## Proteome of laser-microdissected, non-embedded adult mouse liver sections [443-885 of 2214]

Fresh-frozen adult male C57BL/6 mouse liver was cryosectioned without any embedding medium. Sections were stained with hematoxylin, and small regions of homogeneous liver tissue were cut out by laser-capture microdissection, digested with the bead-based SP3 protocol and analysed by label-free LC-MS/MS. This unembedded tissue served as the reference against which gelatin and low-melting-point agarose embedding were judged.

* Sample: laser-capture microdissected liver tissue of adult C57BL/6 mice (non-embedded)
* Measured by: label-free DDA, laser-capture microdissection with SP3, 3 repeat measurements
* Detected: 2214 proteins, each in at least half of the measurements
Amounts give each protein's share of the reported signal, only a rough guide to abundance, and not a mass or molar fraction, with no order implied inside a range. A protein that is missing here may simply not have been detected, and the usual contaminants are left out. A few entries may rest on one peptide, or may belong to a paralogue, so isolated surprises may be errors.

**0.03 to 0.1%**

| gene name | protein name |
| --- | --- |
| A2m | Alpha-2-macroglobulin-P |
| Abca6 | ATP-binding cassette sub-family A member 6 |
| Abcb11 | Bile salt export pump |
| Acsm5 | Acyl-coenzyme A synthetase ACSM5, mitochondrial |
| Agxt2 | Alanine--glyoxylate aminotransferase 2, mitochondrial |
| Ak3 | GTP:AMP phosphotransferase AK3, mitochondrial |
| Amacr | Alpha-methylacyl-CoA racemase |
| Anp32a | Acidic leucine-rich nuclear phosphoprotein 32 family member A |
| Anxa5 | Annexin A5 |
| Apoa1 | Apolipoprotein A-I |
| Apoe | Apolipoprotein E |
| Aqp1 | Aquaporin-1 |
| Asgr1 | Asialoglycoprotein receptor 1 |
| Atp2a1 | Sarcoplasmic/endoplasmic reticulum calcium ATPase 1 |
| Bckdha | 2-oxoisovalerate dehydrogenase subunit alpha, mitochondrial |
| Cap1 | Adenylyl cyclase-associated protein 1 |
| Cct3 | T-complex protein 1 subunit gamma |
| Ceacam1 | Cell adhesion molecule CEACAM1 |
| Cers2 | Ceramide synthase 2 |
| Cluh | Clustered mitochondria protein homolog |
| Col6a1 | Collagen alpha-1(VI) chain |
| Copb1 | Coatomer subunit beta |
| Coro1b | Coronin-1B |
| Cox4i1 | Cytochrome c oxidase subunit 4 isoform 1, mitochondrial |
| Cryz | Quinone oxidoreductase |
| Cs | Citrate synthase, mitochondrial |
| Cth | Cystathionine gamma-lyase |
| Cyp1a1 | Cytochrome P450 1A1 |
| Cyp2c50 | Cytochrome P450 2C50 |
| Cyp2c70 | Cytochrome P450 2C70 |
| Cyp4a12a | Cytochrome P450 4A12A |
| Cyp8b1 | 7-alpha-hydroxycholest-4-en-3-one 12-alpha-hydroxylase |
| Dars1 | Aspartate--tRNA ligase, cytoplasmic |
| Derl2 | Derlin-2 |
| Dhtkd1 | 2-oxoadipate dehydrogenase complex component E1 |
| Dnaja2 | DnaJ homolog subfamily A member 2 |
| Dstn | Destrin |
| Eif1a | Eukaryotic translation initiation factor 1A |
| Eif2s2 | Eukaryotic translation initiation factor 2 subunit 2 |
| Eif3a | Eukaryotic translation initiation factor 3 subunit A |
| Eif3g | Eukaryotic translation initiation factor 3 subunit G |
| Eno1 | Alpha-enolase |
| Fech | Ferrochelatase, mitochondrial |
| Flnb | Filamin-B |
| Fth1 | Ferritin heavy chain |
| Ganab | Neutral alpha-glucosidase AB |
| Gckr | Glucokinase regulatory protein |
| Glyat | Glycine N-acyltransferase |
| Gpx1 | Glutathione peroxidase 1 |
| Hadh | Hydroxyacyl-coenzyme A dehydrogenase, mitochondrial |
| Hand2 | Heart- and neural crest derivatives-expressed protein 2 |
| Hebp1 | Heme-binding protein 1 |
| Hnrnpa0 | Heterogeneous nuclear ribonucleoprotein A0 |
| Hnrnpl | Heterogeneous nuclear ribonucleoprotein L |
| Hsd17b11 | Estradiol 17-beta-dehydrogenase 11 |
| Hsd3b5 | NADPH-dependent 3-keto-steroid reductase Hsd3b5 |
| Hspa4 | Heat shock 70 kDa protein 4 |
| Ighg | Ig gamma-2A chain C region, A allele |
| Kng1 | Kininogen-1 |
| Lamp2 | Lysosome-associated membrane glycoprotein 2 |
| Ldhd | Probable D-lactate dehydrogenase, mitochondrial |
| Macroh2a1 | Core histone macro-H2A.1 |
| Me1 | NADP-dependent malic enzyme |
| Nars1 | Asparagine--tRNA ligase, cytoplasmic |
| Ndufa10 | NADH dehydrogenase [ubiquinone] 1 alpha subcomplex subunit 10, mitochondrial |
| Ndufb4 | NADH dehydrogenase [ubiquinone] 1 beta subcomplex subunit 4 |
| Ndufb7 | NADH dehydrogenase [ubiquinone] 1 beta subcomplex subunit 7 |
| Ndufs2 | NADH dehydrogenase [ubiquinone] iron-sulfur protein 2, mitochondrial |
| Nipsnap3b | Protein NipSnap homolog 3B |
| Nomo1 | BOS complex subunit NOMO1 |
| P01878 | Ig alpha chain C region |
| Park7 | Parkinson disease protein 7 homolog |
| Pdha1 | Pyruvate dehydrogenase E1 component subunit alpha, somatic form, mitochondrial |
| Pdia5 | Protein disulfide-isomerase A5 |
| Pdia6 | Protein disulfide-isomerase A6 |
| Pdzk1 | Na(+)/H(+) exchange regulatory cofactor NHE-RF3 |
| Phyh | Phytanoyl-CoA dioxygenase, peroxisomal |
| Pipox | Peroxisomal sarcosine oxidase |
| Plg | Plasminogen |
| Prkcsh | Glucosidase 2 subunit beta |
| Psma4 | Proteasome subunit alpha type-4 |
| Psma7 | Proteasome subunit alpha type-7 |
| Psma8 | Proteasome subunit alpha type-8 |
| Psmc2 | 26S proteasome regulatory subunit 7 |
| Psmd2 | 26S proteasome non-ATPase regulatory subunit 2 |
| Psmd3 | 26S proteasome non-ATPase regulatory subunit 3 |
| Psmd7 | 26S proteasome non-ATPase regulatory subunit 7 |
| Reep6 | Receptor expression-enhancing protein 6 |
| Rnh1 | Ribonuclease inhibitor |
| Rpl12 | Large ribosomal subunit protein uL11 |
| Rpl13 | Large ribosomal subunit protein eL13 |
| Rpl14 | Large ribosomal subunit protein eL14 |
| Rpl32 | Large ribosomal subunit protein eL32 |
| Rps15a | Small ribosomal subunit protein uS8 |
| Rps19 | Small ribosomal subunit protein eS19 |
| Rps24 | Small ribosomal subunit protein eS24 |
| Rps7 | Small ribosomal subunit protein eS7 |
| Scarb2 | Lysosome membrane protein 2 |
| Slc25a12 | Electrogenic aspartate/glutamate antiporter SLC25A12, mitochondrial |
| Slc25a20 | Mitochondrial carnitine/acylcarnitine carrier protein |
| Sptan1 | Spectrin alpha chain, non-erythrocytic 1 |
| Sqor | Sulfide:quinone oxidoreductase, mitochondrial |
| Srsf7 | Serine/arginine-rich splicing factor 7 |
| Ssr3 | Translocon-associated protein subunit gamma |
| St13 | Hsc70-interacting protein |
| Syncrip | Heterogeneous nuclear ribonucleoprotein Q |
| Tardbp | TAR DNA-binding protein 43 |
| Tars1 | Threonine--tRNA ligase 1, cytoplasmic |
| Tln1 | Talin-1 |
| Tmed10 | Transmembrane emp24 domain-containing protein 10 |
| Tomm70 | Mitochondrial import receptor subunit TOM70 |
| Ttpa | Alpha-tocopherol transfer protein |
| Tuba1c | Tubulin alpha-1C chain |
| Txnrd2 | Thioredoxin reductase 2, mitochondrial |
| Ugt1a6 | UDP-glucuronosyltransferase 1A6 |
| Uqcrfs1 | Cytochrome b-c1 complex subunit Rieske, mitochondrial |
| Usp5 | Ubiquitin carboxyl-terminal hydrolase 5 |
| Vcl | Vinculin |
| Vps35 | Vacuolar protein sorting-associated protein 35 |
| Xdh | Xanthine dehydrogenase/oxidase |
| Ywhae | 14-3-3 protein epsilon |

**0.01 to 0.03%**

| gene | description |
| --- | --- |
| A1cf | APOBEC1 complementation factor |
| Abce1 | ATP-binding cassette sub-family E member 1 |
| Acad8 | Isobutyryl-CoA dehydrogenase, mitochondrial |
| Acad9 | Complex I assembly factor ACAD9, mitochondrial |
| Acadsb | Short/branched chain specific acyl-CoA dehydrogenase, mitochondrial |
| Acbd5 | Acyl-CoA-binding domain-containing protein 5 |
| Acly | ATP-citrate synthase |
| Acot12 | Acetyl-coenzyme A thioesterase |
| Acot4 | Peroxisomal succinyl-coenzyme A thioesterase |
| Acsm3 | Acyl-coenzyme A synthetase ACSM3, mitochondrial |
| Acta2 | Actin, aortic smooth muscle |
| Actbl2 | Beta-actin-like protein 2 |
| Actn1 | Alpha-actinin-1 |
| Agpat2 | 1-acyl-sn-glycerol-3-phosphate acyltransferase beta |
| Aimp1 | Aminoacyl tRNA synthase complex-interacting multifunctional protein 1 |
| Akr7a2 | Aflatoxin B1 aldehyde reductase member 2 |
| Aldh1a7 | Aldehyde dehydrogenase, cytosolic 1 |
| Aldh1b1 | Aldehyde dehydrogenase X, mitochondrial |
| Aldh5a1 | Succinate-semialdehyde dehydrogenase, mitochondrial |
| Amdhd1 | Probable imidazolonepropionase |
| Anxa2 | Annexin A2 |
| Anxa4 | Annexin A4 |
| Aox3 | Aldehyde oxidase 3 |
| Ap1g1 | AP-1 complex subunit gamma-1 |
| Ap2m1 | AP-2 complex subunit mu |
| Apob | Apolipoprotein B-100 |
| Apool | MICOS complex subunit Mic27 |
| Arcn1 | Coatomer subunit delta |
| Arf3 | ADP-ribosylation factor 3 |
| Arfgap2 | ADP-ribosylation factor GTPase-activating protein 2 |
| Arpc1b | Actin-related protein 2/3 complex subunit 1B |
| Arpc2 | Actin-related protein 2/3 complex subunit 2 |
| As3mt | Arsenite methyltransferase |
| Asgr2 | Asialoglycoprotein receptor 2 |
| Atad3a | ATPase family AAA domain-containing protein 3A |
| Atp1a4 | Sodium/potassium-transporting ATPase subunit alpha-4 |
| Atp1b1 | Sodium/potassium-transporting ATPase subunit beta-1 |
| Atp4a | Potassium-transporting ATPase alpha chain 1 |
| Atp5pd | ATP synthase peripheral stalk subunit d, mitochondrial |
| Bbox1 | Gamma-butyrobetaine dioxygenase |
| Bcap31 | B-cell receptor-associated protein 31 |
| Bckdhb | 2-oxoisovalerate dehydrogenase subunit beta, mitochondrial |
| Btf3l4 | Transcription factor BTF3 homolog 4 |
| Bzw1 | eIF5-mimic protein 2 |
| C1qbp | Complement component 1 Q subcomponent-binding protein, mitochondrial |
| C4b | Complement C4-B |
| Cand1 | Cullin-associated NEDD8-dissociated protein 1 |
| Caprin1 | Caprin-1 |
| Capzb | F-actin-capping protein subunit beta |
| Ccdc47 | PAT complex subunit CCDC47 |
| Cct2 | T-complex protein 1 subunit beta |
| Cct4 | T-complex protein 1 subunit delta |
| Cct5 | T-complex protein 1 subunit epsilon |
| Cct6b | T-complex protein 1 subunit zeta-2 |
| Cct7 | T-complex protein 1 subunit eta |
| Cct8 | T-complex protein 1 subunit theta |
| Cdc37 | Hsp90 co-chaperone Cdc37 |
| Ces1c | Carboxylesterase 1C |
| Ces2a | Pyrethroid hydrolase Ces2a |
| Ces3b | Carboxylesterase 3B |
| Clpx | ATP-dependent clpX-like chaperone, mitochondrial |
| Cmas | N-acylneuraminate cytidylyltransferase |
| Cmbl | Carboxymethylenebutenolidase homolog |
| Col1a2 | Collagen alpha-2(I) chain |
| Col4a2 | Collagen alpha-2(IV) chain |
| Col6a2 | Collagen alpha-2(VI) chain |
| Copg1 | Coatomer subunit gamma-1 |
| Coro1a | Coronin-1A |
| Crot | Peroxisomal carnitine O-octanoyltransferase |
| Csde1 | Cold shock domain-containing protein E1 |
| Ctnna1 | Catenin alpha-1 |
| Ctnnd1 | Catenin delta-1 |
| Cttn | Src substrate cortactin |
| Cyp2d11 | Cytochrome P450 2D11 |
| Cyp2d9 | Cytochrome P450 2D9 |
| Cyp3a11 | Cytochrome P450 3A11 |
| Cyp3a25 | Cytochrome P450 3A25 |
| Cyp4f14 | Leukotriene-B4 omega-hydroxylase 3 |
| Cyp4v2 | Cytochrome P450 4V2 |
| Cyp51a1 | Lanosterol 14-alpha demethylase |
| Cyp7b1 | Cytochrome P450 7B1 |
| Ddb1 | DNA damage-binding protein 1 |
| Ddx39b | Spliceosome RNA helicase Ddx39b |
| Dgat1 | Diacylglycerol O-acyltransferase 1 |
| Dhcr7 | 7-dehydrocholesterol reductase |
| Dnaja3 | DnaJ homolog subfamily A member 3, mitochondrial |
| Dnajb11 | DnaJ homolog subfamily B member 11 |
| Dnajc3 | DnaJ homolog subfamily C member 3 |
| Dnpep | Aspartyl aminopeptidase |
| Dpp3 | Dipeptidyl peptidase 3 |
| Dync1h1 | Cytoplasmic dynein 1 heavy chain 1 |
| Ebp | 3-beta-hydroxysteroid-Delta(8),Delta(7)-isomerase |
| Ech1 | Delta(3,5)-Delta(2,4)-dienoyl-CoA isomerase, mitochondrial |
| Eef1b | Elongation factor 1-beta |
| Eef1d | Elongation factor 1-delta |
| Egfr | Epidermal growth factor receptor |
| Eif2a | Eukaryotic translation initiation factor 2A |
| Eif2s1 | Eukaryotic translation initiation factor 2 subunit 1 |
| Eif2s3x | Eukaryotic translation initiation factor 2 subunit 3, X-linked |
| Eif3b | Eukaryotic translation initiation factor 3 subunit B |
| Eif3c | Eukaryotic translation initiation factor 3 subunit C |
| Eif3d | Eukaryotic translation initiation factor 3 subunit D |
| Eif3j2 | Eukaryotic translation initiation factor 3 subunit J-B |
| Eif5 | Eukaryotic translation initiation factor 5 |
| Emc1 | ER membrane protein complex subunit 1 |
| Emc2 | ER membrane protein complex subunit 2 |
| Eno2 | Gamma-enolase |
| Eno3 | Beta-enolase |
| Epb41 | Protein 4.1 |
| Eppk1 | Epiplakin |
| Faah | Fatty-acid amide hydrolase 1 |
| Fabp4 | Fatty acid-binding protein, adipocyte |
| Fads2 | Acyl-CoA 6-desaturase |
| FAM120A | Constitutive coactivator of PPAR-gamma-like protein 1 |
| Farsa | Phenylalanine--tRNA ligase alpha subunit |
| Farsb | Phenylalanine--tRNA ligase beta subunit |
| Fermt2 | Fermitin family homolog 2 |
| Fkbp2 | Peptidyl-prolyl cis-trans isomerase FKBP2 |
| Fkbp5 | Peptidyl-prolyl cis-trans isomerase FKBP5 |
| Flna | Filamin-A |
| G3bp1 | Ras GTPase-activating protein-binding protein 1 |
| Galm | Galactose mutarotase |
| Gc | Vitamin D-binding protein |
| Gcat | 2-amino-3-ketobutyrate coenzyme A ligase, mitochondrial |
| Gck | Hexokinase-4 |
| Gclc | Glutamate--cysteine ligase catalytic subunit |
| Gclm | Glutamate--cysteine ligase regulatory subunit |
| Gne | Bifunctional UDP-N-acetylglucosamine 2-epimerase/N-acetylmannosamine kinase |
| Gphn | Gephyrin |
| Grhpr | Glyoxylate reductase/hydroxypyruvate reductase |
| Gstk1 | Glutathione S-transferase kappa 1 |
| Gstm2 | Glutathione S-transferase Mu 2 |
| Gstm3 | Glutathione S-transferase Mu 3 |
| Gstt3 | Glutathione S-transferase theta-3 |
| H2ac15 | Histone H2A type 1-K |
| H6pd | GDH/6PGL endoplasmic bifunctional protein |
| Haao | 3-hydroxyanthranilate 3,4-dioxygenase |
| Hao1 | 2-Hydroxyacid oxidase 1 |
| Hibadh | 3-hydroxyisobutyrate dehydrogenase, mitochondrial |
| Hm13 | Signal peptide peptidase |
| Hmgcl | Hydroxymethylglutaryl-CoA lyase, mitochondrial |
| Hnmt | Histamine N-methyltransferase |
| Hnrnpa1 | Heterogeneous nuclear ribonucleoprotein A1 |
| Hnrnpf | Heterogeneous nuclear ribonucleoprotein F |
| Hnrnpul2 | Heterogeneous nuclear ribonucleoprotein U-like protein 2 |
| Hoga1 | 4-hydroxy-2-oxoglutarate aldolase, mitochondrial |
| Hsd17b12 | Very-long-chain 3-oxoacyl-CoA reductase |
| Hsd17b2 | Estradiol 17-beta-dehydrogenase 2 |
| Hsd17b8 | (3R)-3-hydroxyacyl-CoA dehydrogenase |
| Hsd3b3 | 3 beta-hydroxysteroid dehydrogenase/Delta 5-->4-isomerase type 3 |
| Hspg2 | Basement membrane-specific heparan sulfate proteoglycan core protein |
| Htatip2 | Protein HTATIP2 |
| Iah1 | Isoamyl acetate-hydrolyzing esterase 1 homolog |
| Iars1 | Isoleucine--tRNA ligase, cytoplasmic |
| Iars2 | Isoleucine--tRNA ligase, mitochondrial |
| Ide | Insulin-degrading enzyme |
| Ighg2b | Immunoglobulin heavy constant gamma 2B |
| Iigp1 | Interferon-inducible GTPase 1 |
| Itgb1 | Integrin beta-1 |
| Keg1 | Glycine N-acyltransferase-like protein Keg1 |
| Khk | Ketohexokinase |
| Kynu | Kynureninase |
| Lactb2 | Endoribonuclease LACTB2 |
| Lamp1 | Lysosome-associated membrane glycoprotein 1 |
| Lars1 | Leucine--tRNA ligase, cytoplasmic |
| Letm1 | Mitochondrial proton/calcium exchanger protein |
| Lima1 | LIM domain and actin-binding protein 1 |
| Lman1 | Protein ERGIC-53 |
| Lmnb1 | Lamin-B1 |
| Lmnb2 | Lamin-B2 |
| Lonp2 | Lon protease homolog 2, peroxisomal |
| Lpcat3 | Lysophospholipid acyltransferase 5 |
| Lrp1 | Prolow-density lipoprotein receptor-related protein 1 |
| Macroh2a2 | Core histone macro-H2A.2 |
| Magt1 | Dolichyl-diphosphooligosaccharide--protein glycosyltransferase subunit MAGT1 |
| Man2a1 | Alpha-mannosidase 2 |
| Maoa | Amine oxidase [flavin-containing] A |
| Matr3 | Matrin-3 |
| Mlycd | Malonyl-CoA decarboxylase, mitochondrial |
| Mvp | Major vault protein |
| Myh14 | Myosin-14 |
| Myl12b | Myosin regulatory light chain 12B |
| Myl6b | Myosin light chain 6B |
| Myl9 | Myosin regulatory light polypeptide 9 |
| Myo1b | Unconventional myosin-Ib |
| Naca | Nascent polypeptide-associated complex subunit alpha, muscle-specific form |
| Nadk2 | NAD kinase 2, mitochondrial |
| Nat8f2 | N-acetyltransferase family 8 member 2 |
| Nceh1 | Neutral cholesterol ester hydrolase 1 |
| Ndufa11 | NADH dehydrogenase [ubiquinone] 1 alpha subcomplex subunit 11 |
| Ndufa2 | NADH dehydrogenase [ubiquinone] 1 alpha subcomplex subunit 2 |
| Ndufa4 | Cytochrome c oxidase subunit NDUFA4 |
| Ndufb11 | NADH dehydrogenase [ubiquinone] 1 beta subcomplex subunit 11, mitochondrial |
| Ndufb9 | NADH dehydrogenase [ubiquinone] 1 beta subcomplex subunit 9 |
| Ndufs3 | NADH dehydrogenase [ubiquinone] iron-sulfur protein 3, mitochondrial |
| Ndufs5 | NADH dehydrogenase [ubiquinone] iron-sulfur protein 5 |
| Ndufs7 | NADH dehydrogenase [ubiquinone] iron-sulfur protein 7, mitochondrial |
| Nedd4 | E3 ubiquitin-protein ligase NEDD4 |
| Nmt1 | Glycylpeptide N-tetradecanoyltransferase 1 |
| Nono | Non-POU domain-containing octamer-binding protein |
| Nop56 | Nucleolar protein 56 |
| Nop58 | Nucleolar protein 58 |
| Nploc4 | Nuclear protein localization protein 4 homolog |
| Nucb1 | Nucleobindin-1 |
| Opa1 | Dynamin-like GTPase OPA1, mitochondrial |
| Ostc | Oligosaccharyltransferase complex subunit OSTC |
| P01864 | Ig gamma-2A chain C region secreted form |
| Pacsin2 | Protein kinase C and casein kinase substrate in neurons protein 2 |
| Pcbp1 | Poly(rC)-binding protein 1 |
| Pctp | Phosphatidylcholine transfer protein |
| Pcyt1b | Choline-phosphate cytidylyltransferase B |
| Pdhb | Pyruvate dehydrogenase E1 component subunit beta, mitochondrial |
| Pex6 | Peroxisomal ATPase PEX6 |
| Pfn1 | Profilin-1 |
| Pgd | 6-phosphogluconate dehydrogenase, decarboxylating |
| Pgk2 | Phosphoglycerate kinase 2 |
| Phb1 | Prohibitin 1 |
| Plec | Plectin |
| Pls3 | Plastin-3 |
| Pnp | Purine nucleoside phosphorylase |
| Ppa2 | Inorganic pyrophosphatase 2, mitochondrial |
| Ppia | Peptidyl-prolyl cis-trans isomerase A |
| Ppp2r1a | Serine/threonine-protein phosphatase 2A 65 kDa regulatory subunit A alpha isoform |
| Prdx3 | Thioredoxin-dependent peroxide reductase, mitochondrial |
| Prdx5 | Peroxiredoxin-5, mitochondrial |
| Prdx6 | Peroxiredoxin-6 |
| Prg2 | Bone marrow proteoglycan |
| Prpf19 | Pre-mRNA-processing factor 19 |
| Prpf8 | Pre-mRNA-processing-splicing factor 8 |
| Psma3 | Proteasome subunit alpha type-3 |
| Psmb1 | Proteasome subunit beta type-1 |
| Psmb7 | Proteasome subunit beta type-7 |
| Psmc5 | 26S proteasome regulatory subunit 8 |
| Psmd12 | 26S proteasome non-ATPase regulatory subunit 12 |
| Psmd4 | 26S proteasome non-ATPase regulatory subunit 4 |
| Psmd6 | 26S proteasome non-ATPase regulatory subunit 6 |
| Ptbp1 | Polypyrimidine tract-binding protein 1 |
| Ptcd3 | Small ribosomal subunit protein mS39 |
| Ptges3 | Prostaglandin E synthase 3 |
| Ptgr3 | Prostaglandin reductase-3 |
| Ptms | Parathymosin |
| Rab14 | Ras-related protein Rab-14 |
| Rab2a | Ras-related protein Rab-2A |
| Rac1 | Ras-related C3 botulinum toxin substrate 1 |
| Rac3 | Ras-related C3 botulinum toxin substrate 3 |
| Rars1 | Arginine--tRNA ligase, cytoplasmic |
| Rbm39 | RNA-binding protein 39 |
| Rbmxl1 | RNA binding motif protein, X-linked-like-1 |
| Rgn | Regucalcin |
| Rhob | Rho-related GTP-binding protein RhoB |
| Rmdn2 | Regulator of microtubule dynamics protein 2 |
| Rmdn3 | Regulator of microtubule dynamics protein 3 |
| Rpl10l | Large ribosomal subunit protein uL16-like |
| Rpl17 | Large ribosomal subunit protein uL22 |
| Rpl23 | Large ribosomal subunit protein uL14 |
| Rpl34 | Large ribosomal subunit protein eL34 |
| Rps10 | Small ribosomal subunit protein eS10 |
| Rps27 | Small ribosomal subunit protein eS27 |
| Rps28 | Small ribosomal subunit protein eS28 |
| Rpsa | Small ribosomal subunit protein uS2 |
| Rtcb | RNA-splicing ligase RtcB homolog |
| Rtn3 | Reticulon-3 |
| Sacm1l | Phosphatidylinositol-3-phosphatase SAC1 |
| Sds | L-serine dehydratase/L-threonine deaminase |
| Sec22b | Vesicle-trafficking protein SEC22b |
| Sec23a | Protein transport protein Sec23A |
| Sec24a | Protein transport protein Sec24A |
| Sec61a2 | Protein transport protein Sec61 subunit alpha isoform 2 |
| Sec63 | Translocation protein SEC63 homolog |
| Septin7 | Septin-7 |
| Serpina1d | Alpha-1-antitrypsin 1-4 |
| Set | Protein SET |
| Sf3b1 | Splicing factor 3B subunit 1 |
| Sfpq | Splicing factor, proline- and glutamine-rich |
| Sfxn1 | Sideroflexin-1 |
| Shmt1 | Serine hydroxymethyltransferase, cytosolic |
| Slc16a1 | Monocarboxylate transporter 1 |
| Slc16a10 | Monocarboxylate transporter 10 |
| Slc25a1 | Tricarboxylate transport protein, mitochondrial |
| Slc25a10 | Mitochondrial dicarboxylate carrier |
| Slc25a15 | Mitochondrial ornithine transporter 1 |
| Slc25a22 | Mitochondrial glutamate carrier 1 |
| Slc2a2 | Solute carrier family 2, facilitated glucose transporter member 2 |
| Slc39a14 | Metal cation symporter ZIP14 |
| Snap91 | Clathrin coat assembly protein AP180 |
| Snx2 | Sorting nexin-2 |
| Snx5 | Sorting nexin-5 |
| Sptbn1 | Spectrin beta chain, non-erythrocytic 1 |
| Srp68 | Signal recognition particle subunit SRP68 |
| Srprb | Signal recognition particle receptor subunit beta |
| Srsf5 | Serine/arginine-rich splicing factor 5 |
| Ssb | Lupus La protein homolog |
| Ssr1 | Translocon-associated protein subunit alpha |
| Sult1d1 | Sulfotransferase 1 family member D1 |
| Sult2a1 | Sulfotransferase 2A1 |
| Sult2a2 | Sulfotransferase 2A2 |
| Taldo1 | Transaldolase |
| Tat | Tyrosine aminotransferase |
| Tcp1 | T-complex protein 1 subunit alpha |
| Tdo2 | Tryptophan 2,3-dioxygenase |
| Tm7sf2 | Delta(14)-sterol reductase TM7SF2 |
| Tmem30a | Cell cycle control protein 50A |
| Tmem86b | Lysoplasmalogenase TMEM86B |
| Tmx1 | Thioredoxin-related transmembrane protein 1 |
| Tpm3 | Tropomyosin alpha-3 chain |
| Tpp2 | Tripeptidyl-peptidase 2 |
| Tpt1 | Translationally-controlled tumor protein |
| Trim28 | Transcription intermediary factor 1-beta |
| Ttc38 | Tetratricopeptide repeat protein 38 |
| Tuba1a | Tubulin alpha-1A chain |
| Tuba1b | Tubulin alpha-1B chain |
| Tubb2a | Tubulin beta-2A chain |
| Twf1 | Twinfilin-1 |
| Txnrd1 | Thioredoxin reductase 1, cytoplasmic |
| U2af2 | Splicing factor U2AF 65 kDa subunit |
| Ubxn4 | UBX domain-containing protein 4 |
| Uggt1 | UDP-glucose:glycoprotein glucosyltransferase 1 |
| Upb1 | Beta-ureidopropionase |
| Uqcrh | Cytochrome b-c1 complex subunit 6, mitochondrial |
| Wdr1 | WD repeat-containing protein 1 |
| Xylb | Xylulose kinase |
| Ywhag | 14-3-3 protein gamma |